== SUMO-specific isopeptidase USPL1 (USPL1), Homo sapiens ==

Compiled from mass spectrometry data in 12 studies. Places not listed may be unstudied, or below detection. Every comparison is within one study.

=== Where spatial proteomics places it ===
  nucleus  NCI-H2009 cells, HEK293 cells
  nucleus, including speckles  MCF7 cells, U251 cells
  cytosol, including cytoskeleton (UniProt gives nucleus and cajal body)  NCI-H322 cells

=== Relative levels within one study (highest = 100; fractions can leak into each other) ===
  LCC2 cells 100, BT-549 cells 96, MCF7 cells 82, HCC1569 cells 77, down to HCC70 cells 52
  BT-20 cells 100, CAL-51 cells 69, MCF7 cells 65, HCC38 cells 64, down to HCC1143 cells 38
  P12-ICHIKAWA cells 100, RPMI-8402 cells 90, A3 cells 90, MOLT-4 cells 80, down to NALM-16 cells 32

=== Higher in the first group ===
  cultured human cells | covalent PIN1 inhibitor CL71 vs DMSO | 1.3x (n=2)
  cultured human cells | covalent PIN1 inhibitor CL74 vs DMSO | 1.4x (n=2)
  human HT-1080 fibrosarcoma cells | elesclomol with CuCl2 vs vehicle (DMSO) | 3x (n=3)
  human JMSU1 bladder cancer cells | erdafitinib-resistant vs parental | 1.8x (n=3)

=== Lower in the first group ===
  human induced pluripotent stem cells 201B7 vs human dermal fibroblasts HDF1388 in culture | iPSC 201B7 vs parental dermal fibroblasts | quantified only in Fibroblasts (n=3)

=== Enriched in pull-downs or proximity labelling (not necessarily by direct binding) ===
  anti-IGF2BP3 or control IgG immunoprecipitates from human HCT116 cells | anti-IGF2BP3 pull-down vs control IgG, DMSO vehicle | quantified only in IGF2BP3 DMSO (n=3)
  anti-IGF2BP3 or control IgG immunoprecipitates from human HCT116 cells | anti-IGF2BP3 pull-down vs control IgG, tunicamycin | quantified only in IGF2BP3 tunicamycin (n=3)
  anti-IGF2BP3 or control IgG immunoprecipitates from human HCT116 cells | anti-IGF2BP3 pull-down with RNase wash vs control IgG, DMSO vehicle | quantified only in IGF2BP3 DMSO RNase (n=3)

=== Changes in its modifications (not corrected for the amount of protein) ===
  S1028 phosphorylation (Q5W0Q7): human NCI-H358 lung cancer cells | MRTX1257 (24 h) vs DMSO | 2x lower (n=4)
  S1055 phosphorylation (Q5W0Q7): human PANC-1 pancreatic carcinoma cells | vvDD-IL2 vaccinia virus infection vs mock | 1.7x lower (n=4)
  S909 phosphorylation (Q5W0Q7): human PANC-1 pancreatic carcinoma cells | vvDD-IL2 vaccinia virus infection vs mock | 1.6x lower (n=4)